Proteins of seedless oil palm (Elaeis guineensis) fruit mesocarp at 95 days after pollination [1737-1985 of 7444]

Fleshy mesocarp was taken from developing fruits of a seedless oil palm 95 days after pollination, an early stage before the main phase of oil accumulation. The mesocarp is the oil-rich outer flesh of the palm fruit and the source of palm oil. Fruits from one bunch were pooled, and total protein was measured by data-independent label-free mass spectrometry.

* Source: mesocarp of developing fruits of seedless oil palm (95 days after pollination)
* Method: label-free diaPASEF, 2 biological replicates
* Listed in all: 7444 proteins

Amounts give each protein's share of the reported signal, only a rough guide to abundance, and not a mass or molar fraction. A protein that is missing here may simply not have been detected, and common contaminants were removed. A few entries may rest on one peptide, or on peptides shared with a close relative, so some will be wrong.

ncbi_105059033 (XP_010940468.1 AT-hook motif nuclear-localized protein 9): 82 ppm; ncbi_105051470 (XP_010930238.1 probable diaminopimelate decarboxylase, chloroplastic): 82 ppm; ncbi_105044723 (XP_010921048.1 uncharacterized protein LOC105044723 isoform X1): 82 ppm; ncbi_105052741 (XP_010931979.1 succinate dehydrogenase subunit 4, mitochondrial): 82 ppm; ncbi_105056701 (XP_010937306.1 oligouridylate-binding protein 1B isoform X1): 82 ppm; ncbi_105035769 (XP_010909765.1 RNA-binding protein FUS isoform X2): 82 ppm; ncbi_105039513 (XP_010913985.1 putative 4-hydroxy-4-methyl-2-oxoglutarate aldolase 3): 82 ppm; ncbi_105038153 (XP_010912164.1 probable protein phosphatase 2C 11 isoform X1): 82 ppm; ncbi_105055010 (XP_010934999.1 glycine cleavage system H protein 3, mitochondrial): 82 ppm; ncbi_105057494 (XP_010938423.1 40S ribosomal protein S4-3): 82 ppm; ncbi_105055554 (XP_010935694.1 early light-induced protein 1, chloroplastic isoform X1): 81 ppm; ncbi_105048354 (XP_010925948.1 KH domain-containing protein HEN4): 81 ppm; ncbi_105058859 (XP_010940219.1 DNA-binding protein MNB1B): 81 ppm; ncbi_105044051 (XP_010920132.2 alpha-mannosidase isoform X1): 81 ppm; ncbi_105034118 (XP_010907454.1 ubiquitin carboxyl-terminal hydrolase 2): 81 ppm; ncbi_105047029 (XP_010924109.1 farnesyl pyrophosphate synthase 1 isoform X1): 81 ppm; ncbi_105050197 (XP_010928425.1 uncharacterized protein At2g17340 isoform X1): 81 ppm; ncbi_105037000 (XP_010911012.2 isocitrate dehydrogenase): 81 ppm; ncbi_105058027 (XP_010939095.1 uncharacterized protein LOC105058027): 81 ppm; ncbi_105060812 (XP_010942946.1 subtilisin-like protease SBT1.2): 81 ppm; ncbi_12079471 (YP_006073110.1 ATP synthase CF1 epsilon subunit): 81 ppm.
ncbi_105047686 (XP_010925031.1 cytidine deaminase 1): 81 ppm; ncbi_105047636 (XP_010924948.1 vesicle transport v-SNARE 13 isoform X1): 81 ppm; ncbi_105045197 (XP_019706250.1 serine/arginine-rich-splicing factor SR34 isoform X1): 81 ppm; ncbi_105052170 (XP_010931203.1 uracil phosphoribosyltransferase): 81 ppm; ncbi_105050999 (XP_010929546.1 acetyl-coenzyme A synthetase, chloroplastic/glyoxysomal isoform X1): 81 ppm; ncbi_105060437 (XP_010942432.1 UPF0603 protein Os05g0401100, chloroplastic): 81 ppm; ncbi_105038660 (XP_010912836.1 uncharacterized protein LOC105038660 isoform X1): 81 ppm; ncbi_105044112 (XP_010920210.1 multiprotein-bridging factor 1b): 81 ppm; ncbi_105034409 (XP_019702554.1 LOW QUALITY PROTEIN: ubiquitin-activating enzyme E1 1-like): 81 ppm; ncbi_114912592 (XP_019711265.1 protein DMR6-LIKE OXYGENASE 2-like): 81 ppm; ncbi_105054224 (XP_010933994.1 uncharacterized protein LOC105054224): 81 ppm; ncbi_105054486 (XP_010934313.1 dolichyl-diphosphooligosaccharide--protein glycosyltransferase subunit 2): 80 ppm; ncbi_105058595 (XP_010939865.1 peroxisomal (S)-2-hydroxy-acid oxidase GLO4): 80 ppm; ncbi_105051276 (XP_010929920.1 uncharacterized protein LOC105051276 isoform X1): 80 ppm; ncbi_105044044 (XP_029120062.1 protein EARLY-RESPONSIVE TO DEHYDRATION 7, chloroplastic isoform X1): 80 ppm; ncbi_105052681 (XP_010931886.1 universal stress protein PHOS32): 80 ppm; ncbi_105044645 (XP_010920912.1 elongation factor 1-alpha): 80 ppm; ncbi_105037856 (XP_010911773.2 phosphoenolpyruvate carboxylase, housekeeping isozyme): 80 ppm; ncbi_105036458 (XP_010910529.1 purple acid phosphatase isoform X1): 80 ppm; ncbi_105056381 (XP_010936858.1 LOW QUALITY PROTEIN: putative 3,4-dihydroxy-2-butanone kinase): 80 ppm; ncbi_105047125 (XP_029120969.1 proline-, glutamic acid- and leucine-rich protein 1): 80 ppm.
ncbi_105034328 (XP_010907748.1 DNA repair RAD52-like protein 2, chloroplastic): 80 ppm; ncbi_105039763 (XP_010914322.1 26S proteasome non-ATPase regulatory subunit 8 homolog A): 80 ppm; ncbi_105048687 (XP_010926397.1 chlorophyll a-b binding protein of LHCII type 1): 80 ppm; ncbi_105057585 (XP_010938536.1 villin-2 isoform X1): 80 ppm; ncbi_105056620 (XP_010937179.1 chlorophyll a-b binding protein 4, chloroplastic): 80 ppm; ncbi_105055984 (XP_010936337.1 40S ribosomal protein S15): 80 ppm; ncbi_105051024 (XP_010929587.1 uncharacterized protein LOC105051024): 80 ppm; ncbi_105046130 (XP_010922949.1 60S ribosomal protein L30): 80 ppm; ncbi_105045006 (XP_010921453.2 ATP-citrate synthase beta chain protein 1): 80 ppm; ncbi_105056530 (XP_010937053.1 sulfite reductase [ferredoxin], chloroplastic): 80 ppm; ncbi_105031958 (XP_010904563.1 ras-related protein RHN1 isoform X1): 79 ppm; ncbi_105057101 (XP_010937862.2 peptidyl-prolyl cis-trans isomerase E): 79 ppm; ncbi_105039684 (XP_010914230.1 uncharacterized protein LOC105039684 isoform X1): 79 ppm; ncbi_105049952 (XP_010928065.1 heterogeneous nuclear ribonucleoprotein 1): 79 ppm; ncbi_105054787 (XP_010934682.1 proteasome subunit beta type-1): 79 ppm; ncbi_105044607 (XP_010920859.1 60S ribosomal protein L13a-4): 79 ppm; ncbi_105047682 (XP_010925022.1 heterogeneous nuclear ribonucleoprotein Q isoform X1): 79 ppm; ncbi_105048745 (XP_010926483.1 GTPase activating protein 1): 79 ppm; ncbi_105048844 (XP_010926621.2 thioredoxin F2, chloroplastic): 79 ppm; ncbi_105058650 (XP_010939939.1 uncharacterized protein LOC105058650): 79 ppm; ncbi_105050338 (XP_029121996.1 heat shock factor-binding protein isoform X1): 79 ppm.
ncbi_105035667 (XP_010909643.1 26S proteasome non-ATPase regulatory subunit 12 homolog A): 79 ppm; ncbi_105046561 (XP_010923487.1 sec-independent protein translocase protein TATA, chloroplastic): 78 ppm; ncbi_105052874 (XP_010932153.1 calvin cycle protein CP12-3, chloroplastic): 78 ppm; ncbi_12079399 (YP_006073113.1 acetyl-CoA carboxylase carboxyltransferase beta subunit): 78 ppm; ncbi_105058812 (XP_010940167.1 anthranilate phosphoribosyltransferase, chloroplastic isoform X1): 78 ppm; ncbi_105058113 (XP_010939216.1 alpha-1,4 glucan phosphorylase L isozyme, chloroplastic/amyloplastic isoform X1): 78 ppm; ncbi_105042542 (XP_010918107.1 WEB family protein At5g55860): 78 ppm; ncbi_105032282 (XP_010904991.1 40S ribosomal protein S11 isoform X1): 78 ppm; ncbi_105049095 (XP_010926953.1 DNA-damage-repair/toleration protein DRT111, chloroplastic): 78 ppm; ncbi_105046288 (XP_010923143.1 protein DEFECTIVE IN EXINE FORMATION 1 isoform X1): 78 ppm; ncbi_105046587 (XP_029120827.1 early light-induced protein 1, chloroplastic isoform X1): 78 ppm; ncbi_105045517 (XP_010922132.2 alpha-L-arabinofuranosidase 1 isoform X1): 78 ppm; ncbi_105048476 (XP_010926083.1 G-type lectin S-receptor-like serine/threonine-protein kinase At1g34300): 78 ppm; ncbi_105034274 (XP_010907658.1 sorbitol dehydrogenase): 78 ppm; ncbi_105047147 (XP_010924255.1 protease Do-like 1, chloroplastic): 78 ppm; ncbi_105046633 (XP_010923585.1 eukaryotic translation initiation factor 6-2): 78 ppm; ncbi_105060710 (XP_010942821.1 vacuolar-sorting receptor 1): 78 ppm; ncbi_105040379 (XP_010915172.1 serine/threonine-protein phosphatase PP2A-1 catalytic subunit): 78 ppm; ncbi_105039017 (XP_010913296.1 nuclear transcription factor Y subunit B-4 isoform X1): 78 ppm; ncbi_105045712 (XP_010922381.1 histone H2B.11): 78 ppm; ncbi_105060355 (XP_010942326.1 ribonuclease TUDOR 1): 77 ppm.
ncbi_105034490 (XP_010907983.1 phosphatidylglycerol/phosphatidylinositol transfer protein): 77 ppm; ncbi_105048595 (XP_010926242.1 40S ribosomal protein S16): 77 ppm; ncbi_105043857 (XP_010919890.1 calcyclin-binding protein): 77 ppm; ncbi_105051395 (XP_010930131.1 protoporphyrinogen oxidase, mitochondrial isoform X1): 77 ppm; ncbi_105032325 (XP_010905043.1 serine carboxypeptidase II-2): 77 ppm; ncbi_105046522 (XP_010923429.2 sulfite reductase [ferredoxin], chloroplastic): 77 ppm; ncbi_105058755 (XP_010940089.1 phosphopantetheine adenylyltransferase): 77 ppm; ncbi_105054498 (XP_010934326.1 adenosine kinase 2): 77 ppm; ncbi_105043467 (XP_010919324.1 UPF0160 protein C694.04c): 77 ppm; ncbi_105036739 (XP_010910777.1 60S ribosomal protein L37-3): 77 ppm; ncbi_105046896 (XP_010923943.1 protein translation factor SUI1 homolog): 77 ppm; ncbi_105052949 (XP_010932235.1 lysosomal Pro-X carboxypeptidase isoform X1): 77 ppm; ncbi_105054293 (XP_010934090.1 V-type proton ATPase subunit a3): 77 ppm; ncbi_105054606 (XP_010934466.1 60S ribosomal protein L24): 77 ppm; ncbi_105059074 (XP_010940538.1 50S ribosomal protein L9, chloroplastic): 77 ppm; ncbi_105044970 (XP_010921394.1 30S ribosomal protein S1, chloroplastic): 77 ppm; ncbi_105044854 (XP_010921198.1 V-type proton ATPase subunit E): 77 ppm; ncbi_105055268 (XP_010935343.1 calcium-dependent protein kinase 26): 77 ppm; ncbi_105036871 (XP_010910896.1 40S ribosomal protein S7): 77 ppm; ncbi_105040082 (XP_010914756.1 S-adenosylmethionine synthase): 77 ppm; ncbi_105048160 (XP_019707310.1 prefoldin subunit 6): 77 ppm.
ncbi_105039586 (XP_029118696.1 serine/arginine-rich splicing factor RSZ21A isoform X1): 76 ppm; ncbi_105053374 (XP_010932797.1 protein NETWORKED 1D): 76 ppm; ncbi_105052661 (XP_010931860.1 50S ribosomal protein L24, chloroplastic isoform X1): 76 ppm; ncbi_105054409 (XP_019709324.1 60S ribosomal protein L8): 76 ppm; ncbi_105035190 (XP_010908941.1 uncharacterized protein LOC105035190 isoform X1): 76 ppm; ncbi_105037734 (XP_010911666.1 pectin acetylesterase 8): 76 ppm; ncbi_105054207 (XP_010933967.1 2-C-methyl-D-erythritol 2,4-cyclodiphosphate synthase, chloroplastic isoform X1): 76 ppm; ncbi_105054863 (XP_010934792.1 uncharacterized protein LOC105054863): 76 ppm; ncbi_105032467 (XP_010905224.1 heat shock protein 90-6, mitochondrial): 76 ppm; ncbi_105053594 (XP_010933128.1 ubiquitin-conjugating enzyme E2 4): 76 ppm; ncbi_105054708 (XP_010934580.1 probable 6-phosphogluconolactonase 4, chloroplastic): 76 ppm; ncbi_105057138 (XP_010937921.1 ubiquitin-activating enzyme E1 1 isoform X1): 76 ppm; ncbi_105043957 (NP_001290538.1 glycerol-3-phosphate acyltransferase, chloroplastic): 76 ppm; ncbi_105047475 (XP_010924708.1 LOW QUALITY PROTEIN: gamma-glutamyl hydrolase 2): 76 ppm; ncbi_105038171 (XP_019704020.1 enhancer of mRNA-decapping protein 4): 76 ppm; ncbi_105053887 (XP_010933521.1 eukaryotic translation initiation factor 3 subunit B): 76 ppm; ncbi_105048760 (XP_010926505.1 leucine-rich repeat extensin-like protein 5): 76 ppm; ncbi_105061079 (XP_010943331.1 flavonol 3-O-glucosyltransferase UGT89B1): 76 ppm; ncbi_105033439 (XP_010906556.1 polyadenylate-binding protein 2 isoform X1): 75 ppm; ncbi_105054203 (XP_010933963.1 60S ribosomal protein L15): 75 ppm; ncbi_105054636 (XP_010934501.1 light-harvesting complex-like protein 3 isotype 1, chloroplastic): 75 ppm.
ncbi_105050994 (XP_010929535.1 nascent polypeptide-associated complex subunit beta): 75 ppm; ncbi_105053256 (XP_010932656.1 phosphoserine aminotransferase 2, chloroplastic): 75 ppm; ncbi_105054179 (XP_019705670.1 uncharacterized protein At4g38062): 75 ppm; ncbi_105052303 (XP_010931373.1 protein FATTY ACID EXPORT 3, chloroplastic isoform X1): 75 ppm; ncbi_105056941 (XP_010937628.1 outer envelope pore protein 16, chloroplastic isoform X1): 75 ppm; ncbi_105038308 (XP_010912374.1 NDR1/HIN1-like protein 1): 75 ppm; ncbi_105059078 (XP_010940545.1 protein BTR1 isoform X1): 75 ppm; ncbi_105044673 (XP_010920953.1 50S ribosomal protein L10, chloroplastic): 75 ppm; ncbi_105061041 (XP_010943275.1 UBP1-associated protein 2A): 75 ppm; ncbi_105049573 (XP_010927576.1 uncharacterized protein LOC105049573): 75 ppm; ncbi_105042090 (XP_029119467.1 aldehyde dehydrogenase family 7 member A1 isoform X1): 75 ppm; ncbi_105045364 (XP_010921922.2 acyl carrier protein 2, mitochondrial): 75 ppm; ncbi_109506396 (XP_029123173.1 uncharacterized protein LOC109506396): 75 ppm; ncbi_105048422 (XP_010926025.1 putative glucose-6-phosphate 1-epimerase isoform X1): 75 ppm; ncbi_105038976 (XP_010913225.1 aspartyl protease family protein At5g10770): 75 ppm; ncbi_105041681 (XP_010916976.1 uncharacterized oxidoreductase At4g09670): 75 ppm; ncbi_105052291 (XP_010931358.1 non-specific lipid-transfer protein 1): 75 ppm; ncbi_105033118 (XP_010906083.1 protein transport protein SEC31): 75 ppm; ncbi_105059938 (XP_010941763.1 LOW QUALITY PROTEIN: NPL4-like protein): 75 ppm; ncbi_105053270 (XP_010932679.1 T-complex protein 1 subunit theta): 74 ppm; ncbi_105050388 (XP_010928683.1 putative glucose-6-phosphate 1-epimerase): 74 ppm.
ncbi_105041149 (XP_010916292.1 ATP synthase subunit beta, mitochondrial): 74 ppm; ncbi_105056656 (XP_010937239.1 GRF1-interacting factor 2): 74 ppm; ncbi_105039713 (XP_029118733.1 dihydroneopterin aldolase 2 isoform X1): 74 ppm; ncbi_105059890 (XP_010941687.2 polygalacturonase QRT3-like): 74 ppm; ncbi_105037328 (XP_010911309.1 acyl transferase 5): 74 ppm; ncbi_105038886 (XP_010913108.1 40S ribosomal protein S8 isoform X1): 74 ppm; ncbi_105033038 (XP_010905974.1 cell division protein FtsZ homolog 2-1, chloroplastic): 74 ppm; ncbi_105043687 (XP_010919652.1 3-deoxy-manno-octulosonate cytidylyltransferase, mitochondrial isoform X1): 74 ppm; ncbi_105043034 (XP_019705816.1 uncharacterized protein LOC105043034 isoform X1): 74 ppm; ncbi_105047197 (XP_010924318.2 uncharacterized protein LOC105047197 isoform X1): 74 ppm; ncbi_105047683 (XP_010925023.1 putative uncharacterized protein YDL057W isoform X1): 74 ppm; ncbi_105034047 (XP_010907370.1 epidermal growth factor receptor substrate 15-like 1 isoform X1): 74 ppm; ncbi_105037680 (XP_010911620.1 isoflavone reductase-like protein): 74 ppm; ncbi_105040656 (XP_010915593.1 magnesium-chelatase subunit ChlI, chloroplastic): 74 ppm; ncbi_105060633 (XP_010942722.1 protein TOPLESS-RELATED PROTEIN 2 isoform X1): 74 ppm; ncbi_105059873 (XP_010941662.1 14 kDa zinc-binding protein): 74 ppm; ncbi_105047742 (XP_010925102.1 psbP domain-containing protein 5, chloroplastic): 74 ppm; ncbi_105037844 (XP_019703459.1 putative methyltransferase DDB_G0268948): 74 ppm; ncbi_105054694 (XP_029123304.1 nudix hydrolase 14, chloroplastic): 74 ppm; ncbi_105045489 (XP_010922084.1 dihydropyrimidinase): 74 ppm; ncbi_105035643 (XP_010909565.1 nucleobase-ascorbate transporter 12): 74 ppm.
ncbi_105050769 (XP_010929215.1 eukaryotic translation initiation factor 3 subunit C): 74 ppm; ncbi_105045150 (XP_010921620.1 multiple organellar RNA editing factor 3, mitochondrial): 74 ppm; ncbi_105059112 (XP_010940629.1 cell division cycle protein 48 homolog): 74 ppm; ncbi_105036234 (XP_010910303.1 DNA repair RAD52-like protein 1, mitochondrial): 73 ppm; ncbi_105052932 (XP_010932220.1 xyloglucan endotransglucosylase/hydrolase protein 22): 73 ppm; ncbi_105039428 (XP_019703966.1 cinnamoyl-CoA reductase 1): 73 ppm; ncbi_105051739 (XP_010930630.1 probable pectinesterase/pectinesterase inhibitor 51): 73 ppm; ncbi_105038767 (XP_010912957.2 elongation factor TuA, chloroplastic): 73 ppm; ncbi_105044358 (XP_010920523.1 ribulose bisphosphate carboxylase/oxygenase activase, chloroplastic isoform X1): 73 ppm; ncbi_105036918 (XP_010910942.1 chlorophyll a-b binding protein CP26, chloroplastic): 73 ppm; ncbi_105050632 (XP_010929026.1 protein FERTILITY RESTORER RF2, mitochondrial): 73 ppm; ncbi_105035163 (XP_010908912.1 fasciclin-like arabinogalactan protein 17): 73 ppm; ncbi_105039851 (XP_029118773.1 NADH dehydrogenase [ubiquinone] iron-sulfur protein 5-B-like): 73 ppm; ncbi_105032145 (XP_010904809.1 acyl-CoA-binding domain-containing protein 6 isoform X1): 73 ppm; ncbi_105046670 (XP_010923629.1 protein SPIRAL1-like 1): 73 ppm; ncbi_105045567 (XP_010922202.1 NADPH:quinone oxidoreductase): 73 ppm; ncbi_105059842 (XP_010941603.1 probable LRR receptor-like serine/threonine-protein kinase At1g56130 isoform X1): 73 ppm; ncbi_105039133 (XP_010913452.1 plant UBX domain-containing protein 4 isoform X1): 73 ppm; ncbi_105042939 (XP_010918614.1 vacuolar protein sorting-associated protein 24 homolog 1): 73 ppm; ncbi_105059085 (XP_019710996.1 sec-independent protein translocase protein TATB, chloroplastic isoform X1): 73 ppm; ncbi_105059176 (XP_010940710.1 alcohol dehydrogenase class-3): 73 ppm.
ncbi_105059514 (XP_010941138.1 ATP-dependent zinc metalloprotease FTSH 2, chloroplastic): 73 ppm; ncbi_105035382 (XP_010909231.1 pleckstrin homology domain-containing protein 1): 73 ppm; ncbi_105041260 (XP_010916445.1 16.9 kDa class I heat shock protein 2): 73 ppm; ncbi_105050077 (XP_010928239.1 dynamin-2A isoform X1): 73 ppm; ncbi_105051740 (XP_010930631.1 serine carboxypeptidase-like 42): 73 ppm; ncbi_105042827 (XP_010918470.1 uncharacterized protein LOC105042827): 73 ppm; ncbi_105039240 (XP_010913620.1 small nuclear ribonucleoprotein E isoform X1): 73 ppm; ncbi_105040616 (XP_010915515.1 phosphoenolpyruvate carboxylase, housekeeping isozyme): 72 ppm; ncbi_105049653 (XP_010927680.1 ankyrin repeat and SAM domain-containing protein 6 isoform X1): 72 ppm; ncbi_105034286 (XP_010907672.1 uncharacterized protein LOC105034286 isoform X1): 72 ppm; ncbi_105060102 (XP_019711270.1 NADH-ubiquinone oxidoreductase subunit 8): 72 ppm; ncbi_105055687 (XP_010935909.1 uncharacterized protein LOC105055687 isoform X1): 72 ppm; ncbi_105053479 (XP_010932965.1 protein STRICTOSIDINE SYNTHASE-LIKE 3): 72 ppm; ncbi_105046684 (XP_029120838.1 LOW QUALITY PROTEIN: chorismate mutase 3, chloroplastic): 72 ppm; ncbi_105057431 (XP_010938339.1 pathogenesis-related protein 1): 72 ppm; ncbi_105058085 (XP_010939176.1 phosphoserine phosphatase, chloroplastic isoform X1): 72 ppm; ncbi_105051190 (XP_010929803.1 small ubiquitin-related modifier 2): 72 ppm; ncbi_105052872 (XP_010932150.1 thioredoxin reductase NTRB): 72 ppm; ncbi_105034534 (XP_010908038.2 dolichyl-diphosphooligosaccharide--protein glycosyltransferase subunit 1A): 72 ppm; ncbi_105046248 (XP_010923082.1 nuclear pore complex protein NUP62 isoform X1): 72 ppm; ncbi_105050395 (XP_010928694.1 villin-3 isoform X1): 72 ppm.
ncbi_105036952 (XP_010910970.1 small heat shock protein, chloroplastic): 72 ppm; ncbi_105053135 (XP_010932486.1 putative D-cysteine desulfhydrase 1, mitochondrial): 72 ppm; ncbi_105053186 (XP_010932563.1 probable inactive receptor kinase At1g48480): 72 ppm; ncbi_105057219 (XP_010938033.1 eukaryotic translation initiation factor 2 subunit beta): 72 ppm; ncbi_105060278 (XP_010942228.1 uncharacterized protein At1g32220, chloroplastic): 72 ppm; ncbi_105040998 (XP_010916077.1 uncharacterized protein LOC105040998 isoform X1): 72 ppm; ncbi_105044848 (XP_010921185.1 thioredoxin H4-1): 71 ppm; ncbi_105056149 (XP_029123692.1 alpha-L-fucosidase 2 isoform X2): 71 ppm; ncbi_105041209 (XP_010916373.1 KH domain-containing protein HEN4): 71 ppm; ncbi_105043921 (XP_010919951.1 subtilisin-like protease SBT1.5): 71 ppm; ncbi_105051113 (XP_010929714.1 succinate dehydrogenase assembly factor 2, mitochondrial isoform X1): 71 ppm; ncbi_105032307 (XP_010905019.1 heat shock 70 kDa protein): 71 ppm; ncbi_105037449 (XP_029118284.1 valine--tRNA ligase, mitochondrial 1 isoform X1): 71 ppm; ncbi_105033514 (XP_010906670.1 aspartyl protease family protein At5g10770): 71 ppm; ncbi_105055093 (XP_010935108.1 3-dehydroquinate synthase, chloroplastic): 71 ppm; ncbi_105047674 (XP_019706936.1 uncharacterized protein LOC105047674): 71 ppm; ncbi_105052011 (XP_010930991.1 VAMP-like protein YKT61): 71 ppm; ncbi_105038601 (XP_010912753.1 mitochondrial proton/calcium exchanger protein): 71 ppm; ncbi_105048691 (XP_010926399.1 red chlorophyll catabolite reductase): 71 ppm; ncbi_105032151 (XP_010904820.1 probable glutathione S-transferase GSTF1): 71 ppm; ncbi_105038427 (XP_019703818.1 aspartic proteinase Asp1): 71 ppm.
ncbi_105051976 (XP_010930946.2 cationic peroxidase SPC4): 71 ppm; ncbi_105051717 (XP_010930588.1 protein MAINTENANCE OF PSII UNDER HIGH LIGHT 1): 71 ppm; ncbi_105059942 (XP_010941771.1 dolichyl-diphosphooligosaccharide--protein glycosyltransferase subunit DAD1 isoform X1): 71 ppm; ncbi_105049527 (XP_010927493.1 chaperone protein dnaJ 10 isoform X1): 71 ppm; ncbi_105059508 (XP_010941130.1 L-lactate dehydrogenase A): 71 ppm; ncbi_105039809 (XP_010914389.1 syntaxin-132): 71 ppm; ncbi_105055920 (XP_010936251.1 L-galactose dehydrogenase): 70 ppm; ncbi_105054083 (XP_010933787.1 cytochrome b5): 70 ppm; ncbi_105045971 (XP_010922733.1 expansin-A2): 70 ppm; ncbi_105055170 (XP_010935218.1 uncharacterized protein LOC105055170): 70 ppm; ncbi_105053346 (XP_010932747.1 YTH domain-containing protein ECT4): 70 ppm; ncbi_105058801 (XP_029124382.1 vacuolar protein sorting-associated protein 20 homolog 2): 70 ppm; ncbi_105050680 (XP_010929093.1 spermidine synthase 1): 70 ppm; ncbi_105044713 (XP_010921000.1 NADH dehydrogenase [ubiquinone] 1 alpha subcomplex subunit 8-A): 70 ppm; ncbi_109505979 (XP_019706747.1 LYR motif-containing protein 4B): 70 ppm; ncbi_105039924 (XP_010914551.1 GTP-binding protein SAR1A): 70 ppm; ncbi_105051286 (XP_010929942.1 calcium-dependent protein kinase 2): 70 ppm; ncbi_105052457 (XP_010931576.1 eukaryotic translation initiation factor 3 subunit E): 70 ppm.